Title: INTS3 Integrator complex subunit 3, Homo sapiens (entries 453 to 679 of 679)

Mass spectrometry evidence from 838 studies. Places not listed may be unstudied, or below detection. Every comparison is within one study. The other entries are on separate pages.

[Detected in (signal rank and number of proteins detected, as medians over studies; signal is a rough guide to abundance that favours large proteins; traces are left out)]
- CHME3 cells: #2600 of 3800 (1 study)
- RPE1 cells: #3100 of 5100 (2 studies, 3000 to 3100)
- metastatic pancreatic ductal adenocarcinoma tumor: #3600 of 7000 (1 study)
- dentate gyrus: #3000 of 4900 (1 study)
- stem cell-derived cardiomyocyte aggregates: #2700 of 4000 (1 study)
- trophoblast stem cells: #3100 of 5200 (2 studies, 2500 to 3700)
- ES-2 cells: #3000 of 4800 (1 study)
- skin: #3200 of 5300 (2 studies, 3000 to 3400)
- kidney tubular epithelial cells: #4200 of 9200 (1 study)
- MUTZ-3 cells: #2800 of 4200 (1 study)
- kidney tubulointerstitium: #3600 of 6800 (1 study)
- liver: #3000 of 4800 (5 studies, 380 to 3300)
- prostate cancer organoids: #3700 of 7100 (1 study)
- thyroid gland: #2800 of 4000 (1 study)
- valve interstitial cells: #3800 of 7600 (1 study)
- brain endothelial cells: #4100 of 8500 (1 study)
- HFFF2 cells: #3600 of 6700 (1 study)
- low-grade serous ovarian carcinoma cell lines: #3300 of 5500 (1 study)
- HEK293A cells: #2900 of 4400 (1 study)
- QBI-293 cells: #3700 of 7000 (1 study)
- A549-ACE2 cells (Homo sapiens with Severe acute respiratory syndrome-related coronavirus): #3400 of 5700 (1 study)
- transplanted colon organoids: #3600 of 6700 (1 study)
- bronchial epithelial cells: #3300 of 5500 (1 study)
- HFFF2 cells (Homo sapiens with Human betaherpesvirus 5): #3700 of 6800 (1 study)
- mesangial cells: #3700 of 6800 (1 study)
- exocrine pancreas parenchyma: #3400 of 5900 (1 study)
- SKOV3-IP1 cells: #3600 of 6300 (1 study)
- EGI-1 cells: #3400 of 5800 (1 study)
- differentiated neural progenitor cells: #3500 of 5900 (1 study)
- KMS-34 cells: #3100 of 4700 (1 study)
- kidney endothelial cells: #4200 of 8500 (1 study)
- lung endothelial cells: #4200 of 8500 (1 study)
- U251 cells: #3700 of 6600 (2 studies, 2600 to 4800)
- SK-MEL-239 cells: #3100 of 4700 (1 study)
- bronchial epithelial cells (Homo sapiens with Severe acute respiratory syndrome-related coronavirus): #3400 of 5400 (1 study)
- cortical organoids: #3200 of 4700 (2 studies, 2200 to 4200)
- aortic endothelial cells: #4300 of 8600 (1 study)
- AC16 cells: #3700 of 6500 (2 studies, 3600 to 3800)
- MEG-01 cells: #4000 of 7300 (2 studies, 3100 to 4800)
- colorectal tumor: #4700 of 10000 (1 study)
- kidney cortex: #3700 of 6200 (1 study)
- articular chondrocytes: #4100 of 7200 (1 study)
- KURAMOCHI cells: #3400 of 5100 (1 study)
- liver endothelial cells: #4400 of 8400 (1 study)
- synovial fibroblasts: #3700 of 6000 (1 study)
- H441 cells: #4200 of 7700 (2 studies, 4200 to 4300)
- proximal tubular epithelial cells: #3900 of 6400 (1 study)
- CaOV3 cells: #3400 of 5000 (1 study)
- vertebra: #3700 of 5700 (1 study)
- bronchial epithelial cells (Homo sapiens with Severe acute respiratory syndrome coronavirus 2): #3600 of 5400 (1 study)
- blood outgrowth endothelial cells: #4500 of 8300 (1 study)
- craniopharyngioma: #3500 of 5300 (1 study)
- cardiac endothelial cells: #4500 of 8400 (1 study)
- bone marrow mesenchymal stromal cells: #3800 of 5800 (1 study)
- testis: #3700 of 5700 (1 study)
- liver metastasis: #4200 of 7000 (1 study)
- induced hepatocytes: #3900 of 5900 (1 study)
- EBC-1 cells: #4300 of 7100 (1 study)
- choroid plexus organoids: #4100 of 6300 (1 study)
- liver spheroids: #4100 of 5900 (1 study)
- cholangiocytes: #4600 of 7500 (1 study)
- retinal pigment epithelium: #4500 of 7100 (1 study)
- IMR-90 cells: #4700 of 7500 (1 study)
- fibroblasts (Homo sapiens with human cytomegalovirus): #4400 of 6600 (1 study)
- microglia: #4700 of 7200 (1 study)
- prefrontal cortex: #5200 of 8500 (1 study)
- skin organoid epidermis: #4900 of 7100 (1 study)

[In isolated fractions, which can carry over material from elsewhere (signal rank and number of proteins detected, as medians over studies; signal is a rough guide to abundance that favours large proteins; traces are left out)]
- pancreatic cancer cell lines, nucleus: #380 of 2800 (1 study)
- Huh7 cells, nucleus: #530 of 4200 (1 study)
- HEK293 cells, chromatin: #550 of 4500 (1 study)
- U2OS cells, microtubule-enriched residue: #480 of 2800 (1 study)
- HAP1 cells, nucleus: #440 of 2400 (1 study)
- RPE1 cells, chromatin: #650 of 4600 (1 study)
- HD-MB03 cells, nucleus: #460 of 2200 (1 study)
- SiHa cells, cytoplasm: #500 of 2200 (1 study)
- KBM-7 cells, chromatin: #650 of 3200 (1 study)
- naive pluripotent stem cells, chromatin: #950 of 5600 (1 study)
- foreskin fibroblasts, nucleus: #940 of 4500 (1 study)
- AMO-1 cells, cell surface: #810 of 3300 (1 study)
- HCT116 cells, nucleus: #770 of 2700 (3 studies, 390 to 920)
- HEK293 cells, nucleoplasm: #1000 of 4000 (1 study)
- fibroblasts, nucleus (Homo sapiens with Murine respirovirus): #1300 of 6600 (1 study)
- BEAS-2B cells, nucleus: #970 of 3600 (1 study)
- fibroblasts, nucleus: #1400 of 6600 (1 study)
- Huh7 cells, cytoplasm: #1300 of 5700 (1 study)
- HEK293F cells, nucleus: #1300 of 5100 (1 study)
- cerebral cortex, microvessels: #1700 of 6100 (1 study)

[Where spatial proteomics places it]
- nucleus: U2OS cells, NCI-H1568 cells, NCI-H1975 cells, NCI-H2009 cells, Flp-In 293 cells, liver, HEK293 cells, SGBS adipocytes, SGBS preadipocytes, THP-1 cells, CFBE41o- cells

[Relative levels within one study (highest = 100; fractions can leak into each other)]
- HCC1599 cells 100, HCC2157 cells 93, MDA-MB-453 cells 90, MDA-MB-468 cells 60, down to HCC1937 cells 44
- SD-1 cells 100, PLB-985 cells 85, THP-1 cells 82, UT-7 cells 81, down to HEL92.1.7 cells 42
- A375 cells 100, G-361 cells 66, RPMI-7951 cells 63, SK-MEL-3 cells 58, down to SK-MEL-1 cells 38
- KYSE-270 cells 100, SU.86.86 cells 88, TT cells 69, COR-L24 cells 48
- induced pluripotent stem cells 100, iPSC-derived endothelial cells 38, HUVEC 21
- adipocytes 100, stromal vascular fraction 17, white adipose tissue 9
- HuH-1 cells 100, Hep3B cells 94, HLF cells 84, PH5CH hepatocytes 75, down to SNU-387 cells 35
- SK-MEL-2 cells 100, NCI-H1975 cells 93, MCF7 cells 85, BLM cells 85, down to K562 cells 45
- AsPC-1 cells 100, Panc 10.05 cells 84, HPAC cells 70, PANC-1 cells 69, down to SW1990 cells 47
- HuH-1 cells 100, Hep3B cells 94, HLF cells 83, PH5CH cells 74, down to SNU-387 cells 35
- NIH:OVCAR-3 cells 100, A2780 cells 83, IGROV1 cells 63, OVSAHO cells 60, down to SK-OV-3 cells 26
- fractions of neural stem cells: nucleus 100, whole 25, cytosol 17
- fractions of HEK293T cells: whole 100, microsomes 84, REEP5-positive ER membrane vesicles 40

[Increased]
- human 22Rv1 prostate cancer cells vs human RWPE-1 benign prostate epithelial cells | 22Rv1 prostate cancer cells vs benign RWPE-1 cells, both in MEM | 1.8-fold (n=3)
- surgically resected breast tissue from patients with triple-negative breast cancer | triple-negative breast tumor vs matched adjacent non-tumor tissue | 2-fold (n=9)
- colon tissue from colorectal cancer patients | colorectal cancer tumor vs adjacent normal tissue | 1.6-fold (n=45)
- crude chromatin fraction of human HEK293 cells | heat shock vs control | 3.2-fold (n=3)
- crude chromatin fraction of human HEK293 cells | heat shock followed by recovery vs control | 2.5-fold (n=3)
- human HEK293 Flp-In T-REx cells | ATP5MG-tFT expression vs no fusion protein | quantified only in ATP5MG-tFT (n=4)
- human HEK293T cells | OX40L overexpression vs wild type | quantified only in OX40L cells (n=4)
- human HEK293T cells | MLN4924 vs DMSO in complete medium | 2-fold (n=4)
- human HFF-1 foreskin fibroblasts | HCMV infection (48 h) vs mock, in ZAP knockout cells | 1.5-fold (n=4)
- human induced pluripotent stem cells 201B7 vs human dermal fibroblasts HDF1388 in culture | iPSC 201B7 vs parental dermal fibroblasts | 2.7-fold (n=3)
- human iPSC-derived (KOLF2.1J) neurons differentiated for 21 days | HSV-1 (MOI 1, 5 days) vs mock infection | 1.5-fold (n=3)
- liver tissue from patients with hepatocellular carcinoma | hepatocellular carcinoma tumor vs adjacent non-tumor tissue | 3.8-fold (n=124)
- human LM3 hepatocellular carcinoma cells | MALAT1 knockdown vs negative control | 2-fold (n=3)
- formalin-fixed paraffin-embedded pancreas tissue from people | pancreatoblastoma vs normal | 1.9-fold (n=9)
- full-thickness skin biopsies from leg wounds of healthy older adults | 2 days after wounding vs 1 day after wounding | 1.4-fold (n=14)
- full-thickness skin biopsies from leg wounds of healthy older adults | 7 days after wounding vs 1 day after wounding | 1.5-fold (n=14)
- patient-derived SU-DIPGXIII diffuse midline glioma cells | FB23-2 (8 µM, 24 h) vs DMSO | 1.7-fold (n=3)
- human SW620 colorectal adenocarcinoma cells vs human SW480 colorectal adenocarcinoma cells | SW620 vs SW480 cells | 1.4-fold (n=3)
- post-mortem middle temporal lobe grey matter from human donors | early-onset Alzheimer's disease vs age-matched cognitively unimpaired younger controls | 2.1-fold (n=11)
- post-mortem middle temporal lobe grey matter from human donors | late-onset Alzheimer's disease vs age-matched cognitively unimpaired older controls | 2.6-fold (n=31)
- chromatin fraction of human U2OS cells | H2O2 (20 min) vs untreated | 1.5-fold (n=4)
- human WaGa Merkel cell carcinoma cells | TA shRNA knockdown vs wild type (10 days) | 1.5-fold (n=3)

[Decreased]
- human 22Rv1 prostate cancer cells | PeS-9 (4 µM, 48 h) vs DMSO vehicle | 1.7-fold (n=3)
- human A549 cells | NS1 G184R vs NS1 G184 virus (dsRNA-binding mutant, F103/M106 background) | 1.6-fold (n=6)
- human BT-549 breast cancer cells vs human MCF-10A breast epithelial cells | BT-549 triple-negative breast cancer cells vs non-tumorigenic MCF-10A cells | 3.3-fold (n=9)
- human cerebral organoids derived from stem cells | day 70 vs day 0 of differentiation | 1.4-fold (n=4)
- human cerebral organoids derived from stem cells | day 120 vs day 0 of differentiation | 1.3-fold (n=4)
- 10-week cortical organoids differentiated from human induced pluripotent stem cells vs human induced pluripotent stem cells (UCLiOO017-A-1 line) | cortical organoids (IDMA medium) vs undifferentiated iPSCs | 3.6-fold (n=3)
- 10-week cortical organoids differentiated from human induced pluripotent stem cells vs human induced pluripotent stem cells (UCLiOO017-A-1 line) | cortical organoids (BrainPhys medium) vs undifferentiated iPSCs | 3-fold (n=3)
- human DU145 prostate cancer cells | menadione vs untreated | 1.6-fold (n=4)
- human HEK293T cells | chronic heat stress 39 °C for 1 day vs 37 °C, Hsp90α knockout | 1.7-fold (n=3)
- human HEK293T cells | chronic heat stress 39 °C for 4 days vs 37 °C, Hsp90α knockout | 1.6-fold (n=3)
- human hiPSC-derived Ngn2-induced neurons vs human hiPSCs | Ngn2-induced neurons (18 days) vs hiPSCs | 2.2-fold (n=2)
- H9 human embryonic stem cells differentiating into induced neurons by NGN2 induction | day 8 vs day 0 of neuronal differentiation | 1.4-fold (n=2)
- H9 human embryonic stem cells differentiating into induced neurons by NGN2 induction | day 10 vs day 0 of neuronal differentiation | 1.7-fold (n=2)
- H9 human embryonic stem cells differentiating into induced neurons by NGN2 induction | day 12 vs day 0 of neuronal differentiation | 1.3-fold (n=2)
- human iPSC-derived NGN2-induced glial-free excitatory neurons (igNeurons) differentiated from iPSCs | 9 days of differentiation vs undifferentiated iPSCs | 2.7-fold (n=3)
- human iPSC-derived NGN2-induced glial-free excitatory neurons (igNeurons) differentiated from iPSCs | day 40 neurons vs undifferentiated iPSCs | 4.4-fold (n=3)
- human iPSC-derived cells carrying doxycycline-inducible NGN2, cultured feeder-free | day 7 of neuronal induction vs undifferentiated iPSCs | 1.5-fold (n=3)
- human iPSC-derived cells carrying doxycycline-inducible NGN2, cultured feeder-free | day 14 of neuronal induction vs undifferentiated iPSCs | 1.7-fold (n=3)
- human iPSC-derived cardiomyocytes | day 60 vs day 5 of maturation, wild type | 2.1-fold (n=3)
- human iPSC-derived endothelial cells vs human induced pluripotent stem cells | iPSC-derived endothelial cells (day 21) vs undifferentiated iPSCs | 2.1-fold (n=3)
- human KOLF2.1J iPSCs differentiated into neurons in culture | day 10 of neuronal differentiation vs undifferentiated iPSCs | 2.3-fold (n=5)
- human KOLF2.1J iPSCs differentiated into neurons in culture | day 14 of neuronal differentiation vs undifferentiated iPSCs | 2.8-fold (n=5)
- human KOLF2.1J iPSCs differentiated into neurons in culture | day 21 of neuronal differentiation vs undifferentiated iPSCs | 3.1-fold (n=5)
- human KOLF2.1J iPSCs differentiated into neurons in culture | day 28 of neuronal differentiation vs undifferentiated iPSCs | 2.7-fold (n=5)
- human Ff-I01 iPSCs differentiated into hepatocyte-like cells in 2D culture | day 4 of differentiation vs day 0 iPSCs | 1.3-fold (n=2)
- human Ff-I01 iPSCs differentiated into hepatocyte-like cells in 2D culture | day 13 of differentiation vs day 0 iPSCs | 1.4-fold (n=3)
- human Ff-I01 iPSCs differentiated into hepatocyte-like cells in 2D culture | day 17 of differentiation vs day 0 iPSCs | 1.4-fold (n=2)
- human Ff-I01 iPSCs differentiated into hepatocyte-like cells in 2D culture | day 21 of differentiation vs day 0 iPSCs | 1.7-fold (n=3)
- iPSC-derived kidney organoids at day 20 of differentiation | hypoxia (1% O2, 48 h) vs normoxia at day 20 | 1.5-fold (n=4)
- human MCF7 breast cancer cells | long-term estrogen-deprived (LTED) vs parental, both serum-starved and unstimulated | 1.6-fold (n=3)
- human MDA-MB-231 breast cancer cells | palbociclib (7 days) vs DMSO, serum-free medium for the last 24 h | 1.3-fold (n=3)
- human MDA-MB-231 breast cancer cells vs human MCF-10A breast epithelial cells | MDA-MB-231 triple-negative breast cancer cells vs non-tumorigenic MCF-10A cells | 7.2-fold (n=9)
- human MDA-MB-231 triple-negative breast cancer cells | radioresistant vs parental (radiosensitive) | 3-fold (n=3)
- primary human myotubes differentiated in culture from skeletal muscle myoblasts in serum-free medium | IGF1 supplementation vs none, day 10 of differentiation | 1.7-fold (n=4)
- human PC3 cells | compound T (48 h) vs DMSO | 1.7-fold (n=3)
- human ReNcell neural stem cells differentiated into neurons | day 8 vs day 0 of neuronal induction, 2D culture | 1.7-fold (n=2)
- human ReNcell neural stem cells differentiated into neurons | day 18 vs day 0 of neuronal induction, 2D culture | 1.5-fold (n=2)
- in vitro differentiated human SGBS adipocytes | 10 µM TBBPA vs DMSO (8 days) | 1.6-fold (n=4)
- human SH-SY5Y neuroblastoma cells | retinoic acid then retinoic acid plus TPA in 10% FBS for 6 days vs undifferentiated | 1.5-fold (n=3)
- human SH-SY5Y neuroblastoma cells | retinoic acid then retinoic acid plus TPA in 3% FBS for 6 days vs undifferentiated | 1.5-fold (n=3)
- human SKOV3-IP1 ovarian cancer cells | 500 nM decitabine vs untreated | 2-fold (n=3)
- human SUM159 breast cancer cells | MZ1-resistant vs parental | 5-fold (n=4)
- human SW1222 colorectal cancer cells | acidic pH 6.4 vs pH 7.4, both in hypoxia | 1.6-fold (n=3)

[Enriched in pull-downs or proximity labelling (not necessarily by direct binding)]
- anti-FLAG pull-downs from human 293FT cells | FLAG-SPSB1 pull-down vs empty vector pull-down | 2.3-fold (n=4)
- streptavidin pull-downs of BN2-labeled proteins from human cells with doxycycline-inducible APEX2-ILK | APEX2-ILK induced vs not induced | 3-fold (n=3)
- biotinylated DNA pull-downs from nuclear extracts of human glioblastoma stem cells | IQGAP3 promoter region 1 DNA pull-down vs control pull-down | 6.9-fold (n=2)
- biotinylated DNA pull-downs from nuclear extracts of human glioblastoma stem cells | IQGAP3 promoter region 2 DNA pull-down vs control pull-down | 6.6-fold (n=2)
- streptavidin pull-downs from human HCT116 cells | ZC3H4-TurboID pull-down vs wild-type control pull-down | 8.1-fold (n=5)
- human HEK293T cells, nucleus proximity-labeling samples | BmTyr with Cu labeling vs untransfected | 6.2-fold (n=3)
- Strep affinity pull-downs from human HEK293T cells | TwinStrep-AMPK alpha1 pull-down vs vector control pull-down | quantified only in AMPK alpha1 bait (n=3)
- Strep-Tactin pull-downs from human HEK293T cell lysate | H1.2 pull-down vs empty beads | 98-fold (n=3)
- anti-GFP pull-downs from human HEK293T cells transiently expressing GFP-fusion proteins | GFP-TRIB3 N-terminal deletion pull-down vs GFP alone | quantified only in TRIB3 dN (n=3)
- anti-GFP pull-downs from human HEK293T cells transiently expressing split-Venus fragments | FAM134C homodimer pull-down vs Venus fragments alone | quantified only in FAM134C homodimer (n=3)
- anti-GFP BiCAP pull-downs from human HEK293T cells co-expressing V1 and V2 constructs | FAM134B BiCAP pull-down vs control vector pull-down, both with Torin 1 | 2.4-fold (n=3)
- streptavidin-bead pull-downs from human HEK293T cell lysate | nucleosome pull-down vs empty beads | 18-fold (n=3)
- streptavidin-bead pull-downs from human HEK293T cell lysate | chromatosome (unmodified H1.2) pull-down vs empty beads | 12-fold (n=3)
- native mononucleosome chromatin immunoprecipitates from human HEK293T cells | VPS72 antibody IP vs GFP antibody IP | 5.8-fold (n=2)
- anti-FLAG pull-downs from human HEK293T cells | Flag-YTHDC1 pull-down vs empty vector pull-down | quantified only in YTHDC1 WT (n=3)
- RIME pull-downs from human LNCaP prostate cancer cells | ARNTL pull-down vs IgG, cells in FBS | 2.1-fold (n=4)
- RNA affinity purifications with NEAT1 5' probes from nuclei of human MCF7 cells vs RNA affinity purifications with control LINC00698 probes from nuclei of human MCF7 cells | NEAT1 probe pull-down vs control LINC00698 probe pull-down, untreated cells | 2.1-fold (n=3)
- RNA affinity purifications with NEAT1 5' probes from nuclei of human MCF7 cells vs RNA affinity purifications with control LINC00698 probes from nuclei of human MCF7 cells | NEAT1 probe pull-down vs control LINC00698 probe pull-down, Nutlin-3a-treated cells | 2.7-fold (n=3)
- anti-EdU/streptavidin pull-downs of repaired chromatin from hTert-immortalised human skin fibroblasts | UVC-irradiated EdU-labelled vs UVC-irradiated unlabelled | 4.5-fold (n=3)
- anti-HA pull-downs of the chromatin fraction from human U2OS SPT6-AID cells | HA-RPB3 pull-down vs untagged control pull-down | quantified only in HA-RPB3 control (n=3)
- anti-GFP nanobody pull-downs from nuclear extracts of human U2OS cells | YFP-PML pull-down vs wild-type control pull-down, both untreated | 4.3-fold (n=4)
- anti-GFP nanobody pull-downs from nuclear extracts of human U2OS cells | YFP-PML pull-down vs wild-type control pull-down, both treated with 1 uM arsenic for 2 h | 2.8-fold (n=4)
- immunoprecipitates from human U2OS cells | anti-SUMO2/3 IP vs control IgG IP, in wild-type cells | quantified only in WT SUMO2/3 IP (n=3)
- immunoprecipitates from human U2OS cells | anti-SUMO2/3 IP vs control IgG IP, in SENP3 knockout cells | quantified only in KO SUMO2/3 IP (n=3)
- streptavidin pull-downs from human U2OS Flp-In T-REx cells expressing TurboID fusions, induced with tetracycline for 24 h | TurboID-TAp53β pull-down vs TurboID alone | 4.2-fold (n=3)
- streptavidin pull-downs from human U2OS Flp-In T-REx cells expressing TurboID fusions, induced with tetracycline for 24 h | TurboID-Δ133p53β pull-down vs TurboID alone | 2.3-fold (n=3)

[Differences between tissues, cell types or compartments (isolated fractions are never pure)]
- Homo sapiens | primary adipocytes vs stromal vascular fraction | 5.9-fold higher (n=7)
- Homo sapiens CD4+ T cells | nucleus vs cytosol, resting cells | 6.9-fold higher (n=3)
- conditioned medium of human DiFi colorectal cancer cells | supermeres vs extracellular vesicle pellet, 2D culture | 6.7-fold lower (n=3)
- Homo sapiens | fibroblasts vs iPSCs | 1.5-fold lower (n=3)
- Homo sapiens foreskin fibroblasts | nuclear vs cytoplasmic fraction, mock-infected | 17-fold higher (n=3)
- Homo sapiens HEK293F cells | nuclear fraction vs cytoplasmic fraction | 6.2-fold higher (n=4)
- Homo sapiens | HT-29 cells vs iPSCs | 1.6-fold lower (n=3)
- Homo sapiens | HUVECs vs iPSCs | 4.2-fold lower (n=3)
- Homo sapiens | hiPS cells vs HEK293 cells, both carrying inducible KRAB-dCas9 | 2.3-fold lower (n=3)
- Homo sapiens | KURAMOCHI vs NIHOVCAR3 cells | 2.2-fold lower (n=6)
- human neural stem cells | nucleus vs whole cell input | 3.8-fold higher (n=4)
- human neural stem cells | nucleus vs cytosol | 5.8-fold higher (n=4)
- Homo sapiens | RKO cells vs iPSCs | 1.5-fold lower (n=3)
- Homo sapiens | skull vs pelvis | 1.7-fold lower (n=15)

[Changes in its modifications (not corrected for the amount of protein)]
- S1035 phosphorylation (Q68E01): human BL-2 Burkitt lymphoma cells | 30 min anti-IgM stimulation vs unstimulated, both with DMSO solvent | 2.6-fold higher (n=2)
- S1035 phosphorylation (Q68E01): human PANC-1 pancreatic carcinoma cells | vvDD-IL2 vaccinia virus infection vs mock | 1.4-fold higher (n=4)
- S1036 phosphorylation (Q68E01): human BL-2 Burkitt lymphoma cells | 30 min anti-IgM stimulation vs unstimulated, both with DMSO solvent | 2-fold higher (n=2)
- S1040 phosphorylation (Q68E01): human BL-2 Burkitt lymphoma cells | 30 min anti-IgM stimulation vs unstimulated, both with DMSO solvent | 2.3-fold higher (n=2)
- S1040 phosphorylation (Q68E01): human PANC-1 pancreatic carcinoma cells | vvDD-IL2 vaccinia virus infection vs mock | 1.3-fold higher (n=4)
- S1040 and/or S1042 phosphorylation (Q68E01): human U2OS cells | roscovitine (10 µM, 48 h) vs DMSO | 1.3-fold lower (n=3)
- S1042 phosphorylation (Q68E01): human BL-2 Burkitt lymphoma cells | 30 min anti-IgM stimulation vs unstimulated, both with DMSO solvent | 2-fold higher (n=2)
- S500 phosphorylation (Q68E01): human pancreatic ductal adenocarcinoma cells | copanlisib plus subasumstat (24 h) vs vehicle control (24 h) | 1.5-fold higher (n=3)
- S502 phosphorylation (Q68E01): human cardiac myocytes (HCM) in culture | 10% serum (10 min) vs untreated | 34-fold lower (n=4)
- S502 phosphorylation (Q68E01): human OVCAR5 ovarian cancer cells | cisplatin for 24 h vs untreated, V5 control cells | quantified only in V5 untreated (n=4)
- S502 phosphorylation (Q68E01): human OVCAR5 ovarian cancer cells | cisplatin for 24 h vs untreated, V5-CT45 cells | quantified only in CT45 untreated (n=4)
- S502 phosphorylation (Q68E01): human pancreatic ductal adenocarcinoma cells | copanlisib plus subasumstat (24 h) vs vehicle control (24 h) | 1.5-fold higher (n=3)
- S502 phosphorylation (Q68E01): human RPE1 epithelial cells | DYRK1B-SFB overexpression (doxycycline, 36 h) vs DYRK1B control line | 1.7-fold higher (n=2)
- S502 phosphorylation (Q68E01): human RPE-1 retinal pigment epithelial cells | DYRK1A(WT)-SFB overexpression vs parental | 3.6-fold higher (n=4)
- S502 phosphorylation (Q68E01): human RPE-1 retinal pigment epithelial cells | kinase-dead DYRK1A(K188R)-SFB vs wild-type DYRK1A-SFB overexpression | 2.7-fold lower (n=4)
- S502 phosphorylation (Q68E01): differentiated human SGBS adipocytes at day 12 | 2 µM rosiglitazone vs solvent control | 2.2-fold lower (n=4)
- S502 phosphorylation (Q68E01): human U251 glioblastoma cells | 10 µM ALGERNON (72 h) vs untreated | 1.9-fold lower (n=4)
- S994 phosphorylation (Q68E01): human OVCAR5 ovarian cancer cells | cisplatin for 24 h vs untreated, V5-CT45 cells | 8.4-fold lower (n=4)
- S995 phosphorylation (Q68E01): human MIA PaCa-2 pancreatic cancer cells | MRTX1257 (24 h) vs DMSO | 1.9-fold lower (n=4)
- S995 phosphorylation (Q68E01): human retinal pigment epithelial cells | okadaic acid vs untreated | 2.6-fold lower (n=3)
- S995 phosphorylation (Q68E01): human pluripotent stem cells differentiating into cerebral organoids | 8 days vs 0 min of differentiation | 1.3-fold lower (n=4)